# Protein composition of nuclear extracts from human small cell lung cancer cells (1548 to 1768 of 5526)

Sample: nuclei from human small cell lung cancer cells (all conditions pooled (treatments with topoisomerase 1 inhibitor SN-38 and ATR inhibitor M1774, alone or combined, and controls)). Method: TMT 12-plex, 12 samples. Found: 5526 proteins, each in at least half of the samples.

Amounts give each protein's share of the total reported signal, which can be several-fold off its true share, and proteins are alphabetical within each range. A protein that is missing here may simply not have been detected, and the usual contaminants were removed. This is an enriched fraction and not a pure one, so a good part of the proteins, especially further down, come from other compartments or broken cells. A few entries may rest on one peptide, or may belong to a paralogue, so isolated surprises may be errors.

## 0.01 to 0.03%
Protein AATF (AATF) [Q9NY61]: annotated in: nucleus and nucleolus; Abl interactor 1 (ABI1) [Q8IZP0]: annotated in: cytoplasm and nucleus; Ankyrin repeat- and BTB/POZ domain-containing protein 3 (ABTB3) [A6QL63]: annotated in: membrane; Acetyl-CoA carboxylase 1 (ACACA) [Q13085]: annotated in: cytoplasm and cytosol; Acyl-CoA synthetase short-chain family member 3, mitochondrial (ACSS3) [Q9H6R3]: annotated in: mitochondrion; Aminoacyl tRNA synthase complex-interacting multifunctional protein 1 (AIMP1) [Q12904]: annotated in: nucleus and cytoplasm; RAC-alpha serine/threonine-protein kinase (AKT1) [P31749]: annotated in: cytoplasm and nucleus; Anaphase-promoting complex subunit 7 (ANAPC7) [Q9UJX3]: annotated in: cytoplasm and cytoskeleton; Annexin A6 (ANXA6) [P08133]: annotated in: cytoplasm and melanosome; AP-2 complex subunit alpha-2 (AP2A2) [O94973]: annotated in: cell membrane and membrane; Brefeldin A-inhibited guanine nucleotide-exchange protein 3 (ARFGEF3) [Q5TH69]: annotated in: cytoplasm and cytoplasmic vesicle; Rho GTPase-activating protein 17 (ARHGAP17) [Q68EM7]: annotated in: membrane and cytoplasm; Rho GTPase-activating protein 35 (ARHGAP35) [Q9NRY4]: annotated in: cytoplasm and cytoskeleton; Actin-related protein 2/3 complex subunit 4 (ARPC4) [P59998]: annotated in: cytoplasm and cytoskeleton; Plasma membrane calcium-transporting ATPase 1 (ATP2B1) [P20020]: annotated in: cell membrane and basolateral cell membrane; Calcium/calmodulin-dependent protein kinase type 1D (CAMK1D) [Q8IU85]: annotated in: cytoplasm and nucleus; Cysteine--tRNA ligase, cytoplasmic (CARS1) [P49589]: annotated in: cytoplasm; Protein CBFA2T2 (CBFA2T2) [O43439]: annotated in: nucleus; Coiled-coil and C2 domain-containing protein 1A (CC2D1A) [Q6P1N0]: annotated in: cytoplasm and nucleus; Coiled-coil domain-containing protein 12 (CCDC12) [Q8WUD4]; PAT complex subunit CCDC47 (CCDC47) [Q96A33]: annotated in: endoplasmic reticulum and rough endoplasmic reticulum membrane; Coiled-coil domain-containing protein 71L (CCDC71L) [Q8N9Z2]; Borealin (CDCA8) [Q53HL2]: annotated in: nucleus and nucleolus.
Chromatin assembly factor 1 subunit B (CHAF1B) [Q13112]: annotated in: nucleus and cytoplasm; Chromodomain-helicase-DNA-binding protein 1 (CHD1) [O14646]: annotated in: nucleus and cytoplasm; Beta-chimaerin (CHN2) [P52757]: annotated in: membrane; Cysteine and histidine-rich domain-containing protein 1 (CHORDC1) [Q9UHD1]; Chloride intracellular channel protein 4 (CLIC4) [Q9Y696]: annotated in: cytoplasm and cytoskeleton; Cap-specific mRNA (nucleoside-2'-O-)-methyltransferase 1 (CMTR1) [Q8N1G2]: annotated in: nucleus; Coatomer subunit epsilon (COPE) [O14579]: annotated in: cytoplasm and Golgi; Coatomer subunit zeta-1 (COPZ1) [P61923]: annotated in: cytoplasm and Golgi; Src substrate cortactin (CTTN) [Q14247]: annotated in: cytoplasm and cytoskeleton; CWF19-like protein 1 (CWF19L1) [Q69YN2]; CYFIP-related Rac1 interactor B (CYRIB) [Q9NUQ9]: annotated in: membrane and mitochondrion; DDB1- and CUL4-associated factor 13 (DCAF13) [Q9NV06]: annotated in: nucleus and nucleolus; Aromatic-L-amino-acid decarboxylase (DDC) [P20711]; Disco-interacting protein 2 homolog B (DIP2B) [Q9P265]: annotated in: cell projection and dendrite; Dihydrolipoyllysine-residue acetyltransferase component of pyruvate dehydrogenase complex, mitochondrial (DLAT) [P10515]: annotated in: mitochondrion; Cytoplasmic dynein 1 intermediate chain 1 (DYNC1I1) [O14576]: annotated in: cytoplasm and chromosome; Elongation factor 1-delta (EEF1D) [P29692]: annotated in: nucleus; Eukaryotic translation initiation factor 3 subunit H (EIF3H) [O15372]: annotated in: cytoplasm; Eukaryotic translation initiation factor 3 subunit M (EIF3M) [Q7L2H7]: annotated in: cytoplasm; Emerin (EMD) [P50402]: annotated in: nucleus; Epoxide hydrolase 1 (EPHX1) [P07099]: annotated in: microsome membrane and endoplasmic reticulum; Endoplasmic reticulum metallopeptidase 1 (ERMP1) [Q7Z2K6]: annotated in: endoplasmic reticulum; S-formylglutathione hydrolase (ESD) [P10768]: annotated in: cytoplasm and cytoplasmic vesicle.
Extended synaptotagmin-2 (ESYT2) [A0FGR8]: annotated in: cell membrane and endoplasmic reticulum; Eukaryotic peptide chain release factor subunit 1 (ETF1) [P62495]: annotated in: cytoplasm; Exocyst complex component 3 (EXOC3) [O60645]: annotated in: cytoplasm and perinuclear region; Exocyst complex component 6 (EXOC6) [Q8TAG9]: annotated in: cytoplasm and perinuclear region; Exosome complex component MTR3 (EXOSC6) [Q5RKV6]: annotated in: cytoplasm and nucleus; NADPH:adrenodoxin oxidoreductase, mitochondrial (FDXR) [P22570]: annotated in: mitochondrion; Protein flightless-1 homolog (FLII) [Q13045]: annotated in: nucleus and cytoplasm; Formin-binding protein 4 (FNBP4) [Q8N3X1]; RNA-binding protein FXR2 (FXR2) [P51116]: annotated in: cytoplasm and cytoplasmic ribonucleoprotein granule; FXYD domain-containing ion transport regulator 6 (FXYD6) [Q9H0Q3]: annotated in: cell membrane; Ras GTPase-activating protein-binding protein 2 (G3BP2) [Q9UN86]: annotated in: cytoplasm and stress granule; Putative glutamine amidotransferase-like class 1 domain-containing protein 3B, mitochondrial (GATD3B) [A0A0B4J2D5]; Golgi apparatus protein 1 (GLG1) [Q92896]: annotated in: Golgi and cytoplasm; Guanine nucleotide-binding protein G(i) subunit alpha-2 (GNAI2) [P04899]: annotated in: cytoplasm and cytoskeleton; Guanine nucleotide-binding protein-like 1 (GNL1) [P36915]; Golgin subfamily A member 2 (GOLGA2) [Q08379]: annotated in: Golgi and endoplasmic reticulum; G-rich sequence factor 1 (GRSF1) [Q12849]: annotated in: mitochondrion and cytoplasm; General transcription factor IIE subunit 1 (GTF2E1) [P29083]: annotated in: nucleus; General transcription factor 3C polypeptide 2 (GTF3C2) [Q8WUA4]: annotated in: nucleus; General transcription factor 3C polypeptide 5 (GTF3C5) [Q9Y5Q8]: annotated in: nucleus; Histone H2B type 1-L (H2BC13) [Q99880]: annotated in: nucleus and chromosome; Heme-binding protein 2 (HEBP2) [Q9Y5Z4]: annotated in: cytoplasm and mitochondrion; Beta-hexosaminidase subunit beta (HEXB) [P07686]: annotated in: lysosome and cytoplasmic vesicle.
Hypoxanthine-guanine phosphoribosyltransferase (HPRT1) [P00492]: annotated in: cytoplasm; Heat shock 70 kDa protein 4L (HSPA4L) [O95757]: annotated in: cytoplasm and nucleus; Serine protease HTRA2, mitochondrial (HTRA2) [O43464]: annotated in: mitochondrion and endoplasmic reticulum; U3 small nucleolar ribonucleoprotein protein IMP3 (IMP3) [Q9NV31]: annotated in: nucleus and nucleolus; Junction plakoglobin (JUP) [P14923]: annotated in: cell junction and adherens junction; Lysine--tRNA ligase (KARS1) [Q15046]: annotated in: cytoplasm and cytosol; Kinesin-like protein KIF21B (KIF21B) [O75037]: annotated in: cytoplasm and cytoskeleton; Kinesin-like protein KIF23 (KIF23) [Q02241]: annotated in: nucleus and cytoplasm; DNA/RNA-binding protein KIN17 (KIN) [O60870]: annotated in: nucleus and cytoplasm; Kinesin light chain 2 (KLC2) [Q9H0B6]: annotated in: cytoplasm and cytoskeleton; L-2-hydroxyglutarate dehydrogenase, mitochondrial (L2HGDH) [Q9H9P8]: annotated in: mitochondrion; Leucine--tRNA ligase, cytoplasmic (LARS1) [Q9P2J5]: annotated in: cytoplasm; Methylcrotonoyl-CoA carboxylase beta chain, mitochondrial (MCCC2) [Q9HCC0]: annotated in: mitochondrion; Myeloid leukemia factor 2 (MLF2) [Q15773]: annotated in: cytoplasm and nucleus; Methylmalonyl-CoA mutase, mitochondrial (MMUT) [P22033]: annotated in: mitochondrion and cytoplasm; Mannosyl-oligosaccharide glucosidase (MOGS) [Q13724]: annotated in: endoplasmic reticulum; Large ribosomal subunit protein bL27m (MRPL27) [Q9P0M9]: annotated in: mitochondrion; Large ribosomal subunit protein uL3m (MRPL3) [P09001]: annotated in: mitochondrion; Large ribosomal subunit protein mL37 (MRPL37) [Q9BZE1]: annotated in: mitochondrion; Large ribosomal subunit protein uL29m (MRPL47) [Q9HD33]: annotated in: mitochondrion; Large ribosomal subunit protein mL49 (MRPL49) [Q13405]: annotated in: mitochondrion; Small ribosomal subunit protein mS27 (MRPS27) [Q92552]: annotated in: cytoplasm and mitochondrion; Large ribosomal subunit protein mL65 (MRPS30) [Q9NP92]: annotated in: mitochondrion.
RNA-binding protein Musashi homolog 2 (MSI2) [Q96DH6]: annotated in: cytoplasm; Cytochrome c oxidase subunit 1 (MT-CO1) [P00395]: annotated in: mitochondrion; Cytochrome c oxidase subunit 2 (MT-CO2) [P00403]: annotated in: mitochondrion; Metaxin-1 (MTX1) [Q13505]: annotated in: membrane and mitochondrion; Myelin transcription factor 1 (MYT1) [Q01538]: annotated in: nucleus; Nascent polypeptide-associated complex subunit alpha (NACA) [Q13765]: annotated in: cytoplasm and nucleus; Gamma-soluble NSF attachment protein (NAPG) [Q99747]: annotated in: membrane and Golgi; NADH dehydrogenase [ubiquinone] 1 alpha subcomplex subunit 8 (NDUFA8) [P51970]: annotated in: mitochondrion; Neuronal growth regulator 1 (NEGR1) [Q7Z3B1]: annotated in: cell membrane; Negative elongation factor A (NELFA) [Q9H3P2]: annotated in: nucleus; Negative elongation factor B (NELFB) [Q8WX92]: annotated in: nucleus; Protein NipSnap homolog 3A (NIPSNAP3A) [Q9UFN0]: annotated in: cytoplasm and cytosol; 60S ribosomal export protein NMD3 (NMD3) [Q96D46]: annotated in: cytoplasm and nucleus; Histone-lysine N-methyltransferase NSD3 (NSD3) [Q9BZ95]: annotated in: nucleus and chromosome; Nucleoporin p58/p45 (NUP58) [Q9BVL2]: annotated in: nucleus and nuclear pore complex; OCIA domain-containing protein 2 (OCIAD2) [Q56VL3]: annotated in: endosome and mitochondrion; Inositol polyphosphate 5-phosphatase OCRL (OCRL) [Q01968]: annotated in: cytoplasmic vesicle and phagosome membrane; Origin recognition complex subunit 3 (ORC3) [Q9UBD5]: annotated in: nucleus and chromosome; Oxysterol-binding protein 1 (OSBP) [P22059]: annotated in: cytoplasm and cytosol; Ubiquitin thioesterase OTUB1 (OTUB1) [Q96FW1]: annotated in: cytoplasm; p21-activated protein kinase-interacting protein 1 (PAK1IP1) [Q9NWT1]: annotated in: nucleus and nucleolus; Mitochondrial import inner membrane translocase subunit TIM16 (PAM16) [Q9Y3D7]: annotated in: mitochondrion; Propionyl-CoA carboxylase alpha chain, mitochondrial (PCCA) [P05165]: annotated in: mitochondrion.
PEST proteolytic signal-containing nuclear protein (PCNP) [Q8WW12]: annotated in: nucleus; Pyridoxal-dependent decarboxylase domain-containing protein 1 (PDXDC1) [Q6P996]; Retrotransposon-derived protein PEG10 (PEG10) [Q86TG7]: annotated in: extracellular vesicle membrane and cytoplasm; Protein pelota homolog (PELO) [Q9BRX2]: annotated in: cytoplasm; Prefoldin subunit 4 (PFDN4) [Q9NQP4]: annotated in: nucleus and cytoplasm; ATP-dependent 6-phosphofructokinase, liver type (PFKL) [P17858]: annotated in: cytoplasm; PHD finger protein 10 (PHF10) [Q8WUB8]: annotated in: nucleus; Lysine-specific demethylase PHF2 (PHF2) [O75151]: annotated in: nucleus and nucleolus; GPI-anchor transamidase (PIGK) [Q92643]: annotated in: endoplasmic reticulum; 1-phosphatidylinositol 4,5-bisphosphate phosphodiesterase beta-1 (PLCB1) [Q9NQ66]: annotated in: nucleus and cytoplasm; Serine/threonine-protein kinase PLK1 (PLK1) [P53350]: annotated in: nucleus and chromosome; Multifunctional procollagen lysine hydroxylase and glycosyltransferase LH3 (PLOD3) [O60568]: annotated in: rough endoplasmic reticulum and endoplasmic reticulum; DNA polymerase alpha catalytic subunit (POLA1) [P09884]: annotated in: nucleus and cytoplasm; DNA-directed RNA polymerases I, II, and III subunit RPABC2 (POLR2F) [P61218]: annotated in: nucleus and nucleolus; POU domain, class 3, transcription factor 2 (POU3F2) [P20265]: annotated in: nucleus; Suppressor of SWI4 1 homolog (PPAN) [Q9NQ55]: annotated in: nucleus and nucleolus; Protein phosphatase 1G (PPM1G) [O15355]: annotated in: cytoplasm and membrane; Serine/threonine-protein phosphatase 1 regulatory subunit 10 (PPP1R10) [Q96QC0]: annotated in: nucleus and chromosome; Serine/threonine-protein phosphatase 2A 55 kDa regulatory subunit B alpha isoform (PPP2R2A) [P63151]; Pre-mRNA-splicing factor 38A (PRPF38A) [Q8NAV1]: annotated in: nucleus; U4/U6 small nuclear ribonucleoprotein Prp4 (PRPF4) [O43172]: annotated in: nucleus; Ribose-phosphate pyrophosphokinase 2 (PRPS2) [P11908]; Phosphoribosyl pyrophosphate synthase-associated protein 1 (PRPSAP1) [Q14558].
Peroxiredoxin-like 2A (PRXL2A) [Q9BRX8]: annotated in: cytoplasm and secreted; 26S proteasome regulatory subunit 10B (PSMC6) [P62333]: annotated in: cytoplasm and nucleus; PSME3-interacting protein (PSME3IP1) [Q9GZU8]: annotated in: nucleus; Ras-related protein Rab-18 (RAB18) [Q9NP72]: annotated in: endoplasmic reticulum and Golgi; Ras-related protein Rab-3D (RAB3D) [O95716]: annotated in: cell membrane; Ras-related C3 botulinum toxin substrate 1 (RAC1) [P63000]: annotated in: cell membrane and melanosome; Ras-related protein Ral-A (RALA) [P11233]: annotated in: cell membrane and cleavage furrow; Ras-like protein family member 11B (RASL11B) [Q9BPW5]; RNA-binding protein 12 (RBM12) [Q9NTZ6]: annotated in: nucleus; RNA-binding protein 3 (RBM3) [P98179]: annotated in: nucleus and cytoplasm; RNA-binding protein 42 (RBM42) [Q9BTD8]: annotated in: nucleus and cytoplasm; E3 ubiquitin-protein ligase RING1 (RING1) [Q06587]: annotated in: nucleus; Large ribosomal subunit protein eL14 (RPL14) [P50914]: annotated in: cytoplasm; Large ribosomal subunit protein eL24 (RPL24) [P83731]: annotated in: cytoplasm; Large ribosomal subunit protein uL24 (RPL26) [P61254]: annotated in: cytoplasm; Large ribosomal subunit protein eL27 (RPL27) [P61353]: annotated in: cytoplasm and cytosol; Large ribosomal subunit protein eL31 (RPL31) [P62899]: annotated in: cytoplasm; Large ribosomal subunit protein eL32 (RPL32) [P62910]: annotated in: cytoplasm; Large ribosomal subunit protein eL42 (RPL36A) [P83881]: annotated in: cytoplasm; Large ribosomal subunit protein eL37 (RPL37) [P61927]: annotated in: cytoplasm; Ribosomal protein uL30-like (RPL7L1) [Q6DKI1]; Large ribosomal subunit protein P1 (RPLP1) [P05386]; Small ribosomal subunit protein uS8 (RPS15A) [P62244]: annotated in: cytoplasm and nucleus.
Small ribosomal subunit protein uS13 (RPS18) [P62269]: annotated in: cytoplasm; Small ribosomal subunit protein eS27 (RPS27) [P42677]: annotated in: cytoplasm and nucleus; Small ribosomal subunit protein uS2 (RPSA) [P08865]: annotated in: cell membrane and cytoplasm; Ribonucleoside-diphosphate reductase large subunit (RRM1) [P23921]: annotated in: cytoplasm; Ribosomal RNA-processing protein 7 homolog A (RRP7A) [Q9Y3A4]: annotated in: nucleus and nucleolus; Retinoic acid receptor RXR-beta (RXRB) [P28702]: annotated in: nucleus and cytoplasm; Small COPII coat GTPase SAR1A (SAR1A) [Q9NR31]: annotated in: endoplasmic reticulum and Golgi; Splicing factor, arginine/serine-rich 19 (SCAF1) [Q9H7N4]: annotated in: nucleus; Protein transport protein Sec61 subunit alpha isoform 1 (SEC61A1) [P61619]: annotated in: endoplasmic reticulum; Translocation protein SEC62 (SEC62) [Q99442]: annotated in: endoplasmic reticulum; Neuronal-specific septin-3 (SEPTIN3) [Q9UH03]: annotated in: cytoplasm and cytoskeleton; Shootin-1 (SHTN1) [A0MZ66]: annotated in: perikaryon and cell projection; SAFB-like transcription modulator (SLTM) [Q9NWH9]: annotated in: nucleus; SWI/SNF-related matrix-associated actin-dependent regulator of chromatin subfamily D member 2 (SMARCD2) [Q92925]: annotated in: nucleus; Sorbitol dehydrogenase (SORD) [Q00796]: annotated in: mitochondrion and cell projection; Signal peptidase complex subunit 2 (SPCS2) [Q15005]: annotated in: endoplasmic reticulum; Signal peptidase complex subunit 3 (SPCS3) [P61009]: annotated in: endoplasmic reticulum; Spindlin interactor and repressor of chromatin-binding protein (SPINDOC) [Q9BUA3]: annotated in: nucleus and chromosome; Spectrin beta chain, erythrocytic (SPTB) [P11277]: annotated in: cytoplasm and cytoskeleton; Signal recognition particle receptor subunit alpha (SRPRA) [P08240]: annotated in: endoplasmic reticulum; Translocon-associated protein subunit alpha (SSR1) [P43307]: annotated in: endoplasmic reticulum; Translocon-associated protein subunit gamma (SSR3) [Q9UNL2]: annotated in: endoplasmic reticulum; STING ER exit protein (STEEP1) [Q9H5V9]: annotated in: cytoplasm and endoplasmic reticulum.
Spermatid perinuclear RNA-binding protein (STRBP) [Q96SI9]: annotated in: cytoplasm; Nesprin-3 (SYNE3) [Q6ZMZ3]: annotated in: nucleus and rough endoplasmic reticulum; Teneurin-3 (TENM3) [Q9P273]: annotated in: cell membrane and cell projection; Protein THEM6 (THEM6) [Q8WUY1]: annotated in: secreted; Threonine synthase-like 1 (THNSL1) [Q8IYQ7]; Mitochondrial import inner membrane translocase subunit Tim13 (TIMM13) [Q9Y5L4]: annotated in: mitochondrion; Mitochondrial import inner membrane translocase subunit TIM50 (TIMM50) [Q3ZCQ8]: annotated in: mitochondrion and nucleus; Translation machinery-associated protein 7 (TMA7) [Q9Y2S6]; Transmembrane emp24 domain-containing protein 4 (TMED4) [Q7Z7H5]: annotated in: endoplasmic reticulum; Transmembrane emp24 domain-containing protein 7 (TMED7) [Q9Y3B3]: annotated in: endoplasmic reticulum and Golgi; Thymosin beta-10 (TMSB10) [P63313]: annotated in: cytoplasm and cytoskeleton; DNA topoisomerase 3-alpha (TOP3A) [Q13472]: annotated in: mitochondrion; Tropomyosin alpha-1 chain (TPM1) [P09493]: annotated in: cytoplasm and cytoskeleton; Tubulin beta-3 chain (TUBB3) [Q13509]: annotated in: cytoplasm and cytoskeleton; Tubulin gamma-1 chain (TUBG1) [P23258]: annotated in: cytoplasm and cytoskeleton; Gamma-tubulin complex component 3 (TUBGCP3) [Q96CW5]: annotated in: cytoplasm and cytoskeleton; Ubiquitin-conjugating enzyme E2 D2 (UBE2D2) [P62837]; Ubiquitin-conjugating enzyme E2 E1 (UBE2E1) [P51965]: annotated in: nucleus; E3 ubiquitin-protein ligase UBR5 (UBR5) [O95071]: annotated in: nucleus and cytoplasm; Nucleolar pre-ribosomal-associated protein 1 (URB1) [O60287]: annotated in: nucleus and nucleolus; General vesicular transport factor p115 (USO1) [O60763]: annotated in: cytoplasm and cytosol; Ubiquitin carboxyl-terminal hydrolase 13 (USP13) [Q92995]: annotated in: cytoplasm; Ubiquitin carboxyl-terminal hydrolase 3 (USP3) [Q9Y6I4]: annotated in: nucleus and cytoplasm.
Ubiquitin carboxyl-terminal hydrolase 36 (USP36) [Q9P275]: annotated in: nucleus and nucleolus; Syndetin (VPS50) [Q96JG6]: annotated in: recycling endosome and membrane; Vacuolar protein sorting-associated protein 52 homolog (VPS52) [Q8N1B4]: annotated in: Golgi and endosome membrane; Vacuolar protein sorting-associated protein VTA1 homolog (VTA1) [Q9NP79]: annotated in: cytoplasm and endosome membrane; Actin-binding protein WASF2 (WASF2) [Q9Y6W5]: annotated in: cytoplasm and cytoskeleton; WD repeat-containing protein 5 (WDR5) [P61964]: annotated in: nucleus; WD repeat-containing protein 74 (WDR74) [Q6RFH5]: annotated in: nucleus and nucleolus; Protein Wiz (WIZ) [O95785]: annotated in: nucleus; Tyrosine--tRNA ligase, mitochondrial (YARS2) [Q9Y2Z4]: annotated in: mitochondrion; Tyrosine-protein kinase Yes (YES1) [P07947]: annotated in: cell membrane and cytoplasm; Zinc finger CCCH domain-containing protein 15 (ZC3H15) [Q8WU90]: annotated in: cytoplasm and nucleus; Zinc finger CCCH-type antiviral protein 1 (ZC3HAV1) [Q7Z2W4]: annotated in: cytoplasm and nucleus; Zinc finger protein 384 (ZNF384) [Q8TF68]: annotated in: nucleus; Zinc finger protein 532 (ZNF532) [Q9HCE3]: annotated in: nucleus.